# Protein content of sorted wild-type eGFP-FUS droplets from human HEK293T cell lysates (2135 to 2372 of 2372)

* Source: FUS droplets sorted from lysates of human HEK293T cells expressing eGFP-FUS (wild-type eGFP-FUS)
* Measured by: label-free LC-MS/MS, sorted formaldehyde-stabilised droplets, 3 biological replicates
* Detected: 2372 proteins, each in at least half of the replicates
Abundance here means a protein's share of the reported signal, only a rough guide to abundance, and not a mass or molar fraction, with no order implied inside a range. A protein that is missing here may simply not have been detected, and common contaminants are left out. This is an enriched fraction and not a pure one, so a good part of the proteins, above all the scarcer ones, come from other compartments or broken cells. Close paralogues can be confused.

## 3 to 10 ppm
gene name,protein id,protein,annotated in
AAMP,Q13685,Angio-associated migratory cell protein,cell membrane and cytoplasm
ANAPC2,Q9UJX6,Anaphase-promoting complex subunit 2,
ANP32A,P39687,Acidic leucine-rich nuclear phosphoprotein 32 family member A,nucleus and cytoplasm
AP3S1,Q92572,AP-3 complex subunit sigma-1,Golgi and cytoplasmic vesicle membrane
ARFIP2,P53365,Arfaptin-2,Golgi
ARIH1,Q9Y4X5,E3 ubiquitin-protein ligase ARIH1,cytoplasm and nucleus
ATM,Q13315,Serine-protein kinase ATM,nucleus and cytoplasmic vesicle
ATP6V1E1,P36543,V-type proton ATPase subunit E 1,apical cell membrane and cytoplasmic vesicle
AZGP1,P25311,Zinc-alpha-2-glycoprotein,secreted
BID,P55957,BH3-interacting domain death agonist,cytoplasm and mitochondrion
BPNT2,Q9NX62,"Golgi-resident adenosine 3',5'-bisphosphate 3'-phosphatase",Golgi
BRD2,P25440,Bromodomain-containing protein 2,nucleus and chromosome
BRI3BP,Q8WY22,BRI3-binding protein,mitochondrion
C8orf33,Q9H7E9,UPF0488 protein C8orf33,
CDC45,O75419,Cell division control protein 45 homolog,nucleus and chromosome
CDK9,P50750,Cyclin-dependent kinase 9,nucleus and cytoplasm
CHTF18,Q8WVB6,Chromosome transmission fidelity protein 18 homolog,nucleus
CLCC1,Q96S66,Chloride channel CLIC-like protein 1,endoplasmic reticulum
CNOT10,Q9H9A5,CCR4-NOT transcription complex subunit 10,cytoplasm and nucleus
CNOT7,Q9UIV1,CCR4-NOT transcription complex subunit 7,nucleus and cytoplasm
COG1,Q8WTW3,Conserved oligomeric Golgi complex subunit 1,Golgi
COL1A2,P08123,Collagen alpha-2(I) chain,secreted and extracellular space
COMMD2,Q86X83,COMM domain-containing protein 2,cytoplasm
CTH,P32929,Cystathionine gamma-lyase,cytoplasm
CUL7,Q14999,Cullin-7,cytoplasm and cytoskeleton
CYCS,P99999,Cytochrome c,mitochondrion
DBT,P11182,"Lipoamide acyltransferase component of branched-chain alpha-keto acid dehydrogenase complex, mitochondrial",mitochondrion
DCTPP1,Q9H773,dCTP pyrophosphatase 1,mitochondrion and nucleus
DDX19B,Q9UMR2,ATP-dependent RNA helicase DDX19B,cytoplasm and nucleus
DECR1,Q16698,"2,4-dienoyl-CoA reductase [(3E)-enoyl-CoA-producing], mitochondrial",mitochondrion
DNAJC9,Q8WXX5,DnaJ homolog subfamily C member 9,nucleus and cytoplasm
DOCK5,Q9H7D0,Dedicator of cytokinesis protein 5,cytoplasm and cell membrane
DOP1B,Q9Y3R5,Protein DOP1B,early endosome membrane and Golgi
DPCD,Q9BVM2,Protein DPCD,
DPYSL5,Q9BPU6,Dihydropyrimidinase-related protein 5,cytoplasm
DST,Q03001,Dystonin,cytoplasm and cytoskeleton
DUT,P33316,"Deoxyuridine 5'-triphosphate nucleotidohydrolase, mitochondrial",nucleus and mitochondrion
DYNC1I2,Q13409,Cytoplasmic dynein 1 intermediate chain 2,cytoplasm and cytoskeleton
EHMT2,Q96KQ7,Histone-lysine N-methyltransferase EHMT2,nucleus and chromosome
EIF1AX/EIF1AY,P47813,"Eukaryotic translation initiation factor 1A, X-chromosomal",cytoplasm
EIF2B2,P49770,Translation initiation factor eIF2B subunit beta,cytoplasm and cytosol
EIF2B5,Q13144,Translation initiation factor eIF2B subunit epsilon,cytoplasm and cytosol
ELOB,Q15370,Elongin-B,nucleus
EMG1,Q92979,Ribosomal RNA small subunit methyltransferase NEP1,nucleus and nucleolus
ENPP1,P22413,Ectonucleotide pyrophosphatase/phosphodiesterase family member 1,cell membrane and basolateral cell membrane
ERCC2,P18074,General transcription and DNA repair factor IIH helicase subunit XPD,nucleus and cytoplasm
ERGIC1,Q969X5,Endoplasmic reticulum-Golgi intermediate compartment protein 1,endoplasmic reticulum and Golgi
ERLIN1,O75477,Erlin-1,endoplasmic reticulum
ESYT2,A0FGR8,Extended synaptotagmin-2,cell membrane and endoplasmic reticulum
EYA3,Q99504,Protein phosphatase EYA3,cytoplasm and nucleus
FAM3C,Q92520,Protein FAM3C,secreted and cytoplasmic vesicle
FKBP15,Q5T1M5,FK506-binding protein 15,cytoplasm and cell projection
FLAD1,Q8NFF5,FAD synthase,mitochondrion and cytoplasm
FOXK1,P85037,Forkhead box protein K1,nucleus and cytoplasm
FTSJ1,Q9UET6,tRNA (cytidine(32)/guanosine(34)-2'-O)-methyltransferase,cytoplasm and nucleus
GET4,Q7L5D6,Golgi to ER traffic protein 4 homolog,cytoplasm and cytosol
GFM2,Q969S9,"Ribosome-releasing factor 2, mitochondrial",mitochondrion
GGCT,O75223,Gamma-glutamylcyclotransferase,
GLYR1,Q49A26,Cytokine-like nuclear factor N-PAC,nucleus and chromosome
GOLPH3,Q9H4A6,Golgi phosphoprotein 3,Golgi and mitochondrion
GTF2F1,P35269,General transcription factor IIF subunit 1,nucleus
HDHD2,Q9H0R4,Haloacid dehalogenase-like hydrolase domain-containing protein 2,
HEATR5B,Q9P2D3,HEAT repeat-containing protein 5B,cytoplasm and perinuclear region
HEATR6,Q6AI08,HEAT repeat-containing protein 6,
HERC2,O95714,E3 ubiquitin-protein ligase HERC2,cytoplasm and cytoskeleton
HGH1,Q9BTY7,Protein HGH1 homolog,
HGS,O14964,Hepatocyte growth factor-regulated tyrosine kinase substrate,cytoplasm and early endosome membrane
HINT2,Q9BX68,Adenosine 5'-monophosphoramidase HINT2,mitochondrion
HLA-B,P01889,"HLA class I histocompatibility antigen, B alpha chain",cell membrane and endoplasmic reticulum
HMCES,Q96FZ2,Abasic site processing protein HMCES,chromosome
HNRNPLL,Q8WVV9,Heterogeneous nuclear ribonucleoprotein L-like,
IMPDH1,P20839,Inosine-5'-monophosphate dehydrogenase 1,cytoplasm and nucleus
INTS11,Q5TA45,Integrator complex subunit 11,nucleus and cytoplasm
IRF2BP1,Q8IU81,Interferon regulatory factor 2-binding protein 1,nucleus
KIDINS220,Q9ULH0,Kinase D-interacting substrate of 220 kDa,membrane and late endosome
KIF4A,O95239,Chromosome-associated kinesin KIF4A,nucleus and cytoplasm
LAP3,P28838,Cytosol aminopeptidase,cytoplasm
LSM12,Q3MHD2,Protein LSM12,cytoplasm
LSM14A,Q8ND56,Protein LSM14 homolog A,cytoplasm and p-body
LTV1,Q96GA3,Protein LTV1 homolog,cytoplasm
MAP2K4,P45985,Dual specificity mitogen-activated protein kinase kinase 4,cytoplasm and nucleus
MED1,Q15648,Mediator of RNA polymerase II transcription subunit 1,nucleus
MED24,O75448,Mediator of RNA polymerase II transcription subunit 24,nucleus
METTL1,Q9UBP6,tRNA (guanine-N(7)-)-methyltransferase,nucleus
MICU1,Q9BPX6,"Calcium uptake protein 1, mitochondrial",mitochondrion
MPG,P29372,DNA-3-methyladenine glycosylase,cytoplasm and mitochondrion
MRPL12,P52815,Large ribosomal subunit protein bL12m,mitochondrion
MRPL22,Q9NWU5,Large ribosomal subunit protein uL22m,mitochondrion
MRPL43,Q8N983,Large ribosomal subunit protein mL43,mitochondrion
MRPS15,P82914,Small ribosomal subunit protein uS15m,mitochondrion
MRPS18A,Q9NVS2,Large ribosomal subunit protein mL66,mitochondrion
NAA16,Q6N069,"N-alpha-acetyltransferase 16, NatA auxiliary subunit",
NDRG3,Q9UGV2,Protein NDRG3,
NDUFA12,Q9UI09,NADH dehydrogenase [ubiquinone] 1 alpha subcomplex subunit 12,mitochondrion
NDUFA4,O00483,Cytochrome c oxidase subunit NDUFA4,mitochondrion
NEDD8,Q15843,Ubiquitin-like protein NEDD8,nucleus
NHLRC2,Q8NBF2,NHL repeat-containing protein 2,cytoplasm and cytosol
NMT1,P30419,Glycylpeptide N-tetradecanoyltransferase 1,cytoplasm and cytosol
NOC3L,Q8WTT2,Nucleolar complex protein 3 homolog,nucleus and nucleolus
NUP153,P49790,Nuclear pore complex protein Nup153,nucleus and nuclear pore complex
NUP214,P35658,Nuclear pore complex protein Nup214,nucleus and nuclear pore complex
PARVA,Q9NVD7,Alpha-parvin,cell junction and focal adhesion
PAXBP1,Q9Y5B6,PAX3- and PAX7-binding protein 1,nucleus
PCNP,Q8WW12,PEST proteolytic signal-containing nuclear protein,nucleus
PDHX,O00330,"Pyruvate dehydrogenase protein X component, mitochondrial",mitochondrion
PIP4K2C,Q8TBX8,Phosphatidylinositol 5-phosphate 4-kinase type-2 gamma,endoplasmic reticulum and cytoplasm
PLOD2,O00469,"Procollagen-lysine,2-oxoglutarate 5-dioxygenase 2",rough endoplasmic reticulum membrane
PLXNA1,Q9UIW2,Plexin-A1,cell membrane
PM20D2,Q8IYS1,Xaa-Arg dipeptidase,
POLR1E,Q9GZS1,DNA-directed RNA polymerase I subunit RPA49,nucleus and nucleolus
POP4,O95707,Ribonuclease P protein subunit p29,nucleus and nucleolus
PPP1R7,Q15435,Protein phosphatase 1 regulatory subunit 7,nucleus
PPP2R1B,P30154,Serine/threonine-protein phosphatase 2A 65 kDa regulatory subunit A beta isoform,
PRORP,O15091,Mitochondrial ribonuclease P catalytic subunit,mitochondrion
PSMB5,P28074,Proteasome subunit beta type-5,cytoplasm and nucleus
PUS1,Q9Y606,Pseudouridylate synthase 1 homolog,mitochondrion and nucleus
PVR,P15151,Poliovirus receptor,cell membrane and secreted
RAB4A,P20338,Ras-related protein Rab-4A,membrane and cytoplasm
RAB5B,P61020,Ras-related protein Rab-5B,cell membrane and early endosome membrane
RAB9A,P51151,Ras-related protein Rab-9A,cell membrane and endoplasmic reticulum
RELCH,Q9P260,RAB11-binding protein RELCH,recycling endosome and Golgi
RHOT1,Q8IXI2,Mitochondrial Rho GTPase 1,mitochondrion
RIMOC1,A6NDU8,RAB7A-interacting MON1-CCZ1 complex subunit 1,cytoplasm and cytosol
RNASEH2A,O75792,Ribonuclease H2 subunit A,nucleus
RPAP3,Q9H6T3,RNA polymerase II-associated protein 3,
RPP40,O75818,Ribonuclease P protein subunit p40,nucleus and nucleolus
RRAS2,P62070,Ras-related protein R-Ras2,cell membrane and Golgi
RUFY1,Q96T51,RUN and FYVE domain-containing protein 1,early endosome membrane
RWDD1,Q9H446,RWD domain-containing protein 1,
SHPRH,Q149N8,E3 ubiquitin-protein ligase SHPRH,
SLC4A7,Q9Y6M7,Sodium bicarbonate cotransporter 3,basolateral cell membrane and apical cell membrane
SMYD3,Q9H7B4,Histone-lysine N-methyltransferase SMYD3,cytoplasm and nucleus
SNTB2,Q13425,Beta-2-syntrophin,membrane and cytoplasmic vesicle
SNX1,Q13596,Sorting nexin-1,endosome membrane and Golgi
SQSTM1,Q13501,Sequestosome-1,cytoplasmic vesicle and autophagosome
SRR,Q9GZT4,Serine racemase,
STIM1,Q13586,Stromal interaction molecule 1,cell membrane and endoplasmic reticulum
STRIP1,Q5VSL9,Striatin-interacting protein 1,cytoplasm
STXBP4,Q6ZWJ1,Syntaxin-binding protein 4,cytoplasm
TAOK1,Q7L7X3,Serine/threonine-protein kinase TAO1,cytoplasm
TCEA1,P23193,Transcription elongation factor A protein 1,nucleus
TELO2,Q9Y4R8,Telomere length regulation protein TEL2 homolog,cytoplasm and membrane
THUMPD3,Q9BV44,tRNA (guanine(6)-N(2))-methyltransferase THUMP3,cytoplasm
TIGAR,Q9NQ88,"Fructose-2,6-bisphosphatase TIGAR",cytoplasm and nucleus
TK1,P04183,"Thymidine kinase, cytosolic",cytoplasm
TLE3,Q04726,Transducin-like enhancer protein 3,nucleus
TMEM14C,Q9P0S9,Transmembrane protein 14C,mitochondrion
TMEM41B,Q5BJD5,Transmembrane protein 41B,endoplasmic reticulum and endomembrane system
TNKS1BP1,Q9C0C2,182 kDa tankyrase-1-binding protein,nucleus and cytoplasm
TNRC6B,Q9UPQ9,Trinucleotide repeat-containing gene 6B protein,cytoplasm and p-body
TOM1,O60784,Target of Myb1 membrane trafficking protein,cytoplasm and endosome membrane
TRAF2,Q12933,TNF receptor-associated factor 2,cytoplasm
TRAF4,Q9BUZ4,TNF receptor-associated factor 4,cytoplasm and nucleus
TRMT2A,Q8IZ69,tRNA (uracil-5-)-methyltransferase homolog A,cytoplasm and cytosol
TRMT61A,Q96FX7,tRNA (adenine(58)-N(1))-methyltransferase catalytic subunit TRMT61A,nucleus
TXNRD1,Q16881,"Thioredoxin reductase 1, cytoplasmic",cytoplasm and nucleus
UBE2T,Q9NPD8,Ubiquitin-conjugating enzyme E2 T,nucleus
UBE2V1,Q13404,Ubiquitin-conjugating enzyme E2 variant 1,nucleus
UBE2V2,Q15819,Ubiquitin-conjugating enzyme E2 variant 2,
UBQLN2,Q9UHD9,Ubiquilin-2,cytoplasm and nucleus
UFC1,Q9Y3C8,Ubiquitin-fold modifier-conjugating enzyme 1,
UTP14A,Q9BVJ6,U3 small nucleolar RNA-associated protein 14 homolog A,nucleus and nucleolus
UTP15,Q8TED0,U3 small nucleolar RNA-associated protein 15 homolog,nucleus and nucleolus
UTP18,Q9Y5J1,U3 small nucleolar RNA-associated protein 18 homolog,nucleus and nucleolus
UTP25,Q68CQ4,U3 small nucleolar RNA-associated protein 25 homolog,nucleus and nucleolus
VPS13C,Q709C8,Intermembrane lipid transfer protein VPS13C,mitochondrion and lipid droplet
VPS41,P49754,Vacuolar protein sorting-associated protein 41 homolog,endosome membrane and late endosome membrane
WASHC4,Q2M389,WASH complex subunit 4,early endosome
WTAP,Q15007,Pre-mRNA-splicing regulator WTAP,nucleus and nucleoplasm
XPNPEP1,Q9NQW7,Xaa-Pro aminopeptidase 1,cytoplasm and cytosol
YKT6,O15498,Synaptobrevin homolog YKT6,cytoplasm and cytosol
ZC3H11A,O75152,Zinc finger CCCH domain-containing protein 11A,nucleus
ZC3H18,Q86VM9,Zinc finger CCCH domain-containing protein 18,nucleus
ZZEF1,O43149,Zinc finger ZZ-type and EF-hand domain-containing protein 1,

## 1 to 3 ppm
gene name,protein id,name,annotated in
AP4S1,Q9Y587,AP-4 complex subunit sigma-1,Golgi
APEH,P13798,Acylamino-acid-releasing enzyme,cytoplasm
ARMC6,Q6NXE6,Armadillo repeat-containing protein 6,
ARPC1B,O15143,Actin-related protein 2/3 complex subunit 1B,cytoplasm and cytoskeleton
ARPC5L,Q9BPX5,Actin-related protein 2/3 complex subunit 5-like protein,cytoplasm and cytoskeleton
ASMTL,O95671,Probable bifunctional dTTP/UTP pyrophosphatase/methyltransferase protein,
BABAM2,Q9NXR7,BRISC and BRCA1-A complex member 2,cytoplasm and nucleus
COMMD9,Q9P000,COMM domain-containing protein 9,nucleus and cytoplasmic vesicle
CTU1,Q7Z7A3,Cytoplasmic tRNA 2-thiolation protein 1,cytoplasm
CWF19L1,Q69YN2,CWF19-like protein 1,
CYFIP2,Q96F07,Cytoplasmic FMR1-interacting protein 2,cytoplasm and nucleus
EDRF1,Q3B7T1,Erythroid differentiation-related factor 1,nucleus
EHD4,Q9H223,EH domain-containing protein 4,early endosome membrane and recycling endosome membrane
ERAL1,O75616,"GTPase Era, mitochondrial",mitochondrion
EXD2,Q9NVH0,Exonuclease 3'-5' domain-containing protein 2,mitochondrion and nucleus
EXOC1,Q9NV70,Exocyst complex component 1,midbody and midbody ring
FHIP1A,Q05DH4,FHF complex subunit HOOK-interacting protein 1A,
GINS1,Q14691,DNA replication complex GINS protein PSF1,nucleus and chromosome
GXYLT1,Q4G148,Glucoside xylosyltransferase 1,membrane
HDDC2,Q7Z4H3,5'-deoxynucleotidase HDDC2,
HECTD3,Q5T447,E3 ubiquitin-protein ligase HECTD3,cytoplasm and perinuclear region
HERC4,Q5GLZ8,Probable E3 ubiquitin-protein ligase HERC4,cytoplasm and cytosol
IGF2BP2,Q9Y6M1,Insulin-like growth factor 2 mRNA-binding protein 2,nucleus and cytoplasm
INTS5,Q6P9B9,Integrator complex subunit 5,nucleus and cytoplasm
JAGN1,Q8N5M9,Protein jagunal homolog 1,endoplasmic reticulum
KMT2D,O14686,Histone-lysine N-methyltransferase 2D,nucleus
KRR1,Q13601,KRR1 small subunit processome component homolog,nucleus and nucleolus
LAMTOR1,Q6IAA8,Ragulator complex protein LAMTOR1,lysosome and late endosome membrane
LRP1,Q07954,Prolow-density lipoprotein receptor-related protein 1,cell membrane and membrane
MAP4K4,O95819,Mitogen-activated protein kinase kinase kinase kinase 4,cytoplasm
MAVS,Q7Z434,Mitochondrial antiviral-signaling protein,mitochondrion and peroxisome
MYO5A,Q9Y4I1,Unconventional myosin-Va,
NCCRP1,Q6ZVX7,F-box only protein 50,cytoplasm
NOM1,Q5C9Z4,Nucleolar MIF4G domain-containing protein 1,nucleus and nucleolus
NSMCE3,Q96MG7,Non-structural maintenance of chromosomes element 3 homolog,cytoplasm and nucleus
OCIAD1,Q9NX40,OCIA domain-containing protein 1,endosome
PFKM,P08237,"ATP-dependent 6-phosphofructokinase, muscle type",cytoplasm
PIK3R4,Q99570,Phosphoinositide 3-kinase regulatory subunit 4,late endosome and cytoplasmic vesicle
PLOD3,O60568,Multifunctional procollagen lysine hydroxylase and glycosyltransferase LH3,rough endoplasmic reticulum and endoplasmic reticulum
PPP3CA,Q08209,Protein phosphatase 3 catalytic subunit alpha,cytoplasm and cell membrane
PPP5C,P53041,Serine/threonine-protein phosphatase 5,nucleus and cytoplasm
PPP6R2,O75170,Serine/threonine-protein phosphatase 6 regulatory subunit 2,cytoplasm
PRUNE1,Q86TP1,Exopolyphosphatase PRUNE1,cytoplasm and nucleus
PSAP,P07602,Prosaposin,lysosome and secreted
RBM19,Q9Y4C8,Probable RNA-binding protein 19,nucleus and nucleolus
RBM34,P42696,RNA-binding protein 34,nucleus and nucleolus
RBM7,Q9Y580,RNA-binding protein 7,nucleus and nucleoplasm
RRAGC,Q9HB90,Ras-related GTP-binding protein C,cytoplasm and nucleus
SMARCD2,Q92925,SWI/SNF-related matrix-associated actin-dependent regulator of chromatin subfamily D member 2,nucleus
SNX5,Q9Y5X3,Sorting nexin-5,endosome and early endosome
SRP19,P09132,Signal recognition particle 19 kDa protein,cytoplasm and nucleus
SUMO1,P63165,Small ubiquitin-related modifier 1,nucleus and cytoplasm
TOE1,Q96GM8,Target of EGR1 protein 1,nucleus and nucleolus
TRAFD1,O14545,TRAF-type zinc finger domain-containing protein 1,
TTC27,Q6P3X3,Tetratricopeptide repeat protein 27,
UACA,Q9BZF9,Uveal autoantigen with coiled-coil domains and ankyrin repeats,nucleus and cytoplasm
UBFD1,O14562,Ubiquitin domain-containing protein UBFD1,
VAMP7,P51809,Vesicle-associated membrane protein 7,cytoplasmic vesicle and secretory vesicle membrane
VASP,P50552,Vasodilator-stimulated phosphoprotein,cytoplasm and cytoskeleton
VPS25,Q9BRG1,Vacuolar protein-sorting-associated protein 25,cytoplasm and endosome membrane
YRDC,Q86U90,Threonylcarbamoyl-AMP synthase,cytoplasm and mitochondrion

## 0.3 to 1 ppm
symbol,accession,protein,annotated in
OBI1,Q5W0B1,ORC ubiquitin ligase 1,chromosome
RACGAP1,Q9H0H5,Rac GTPase-activating protein 1,nucleus and cytoplasm
RPAP1,Q9BWH6,RNA polymerase II-associated protein 1,nucleus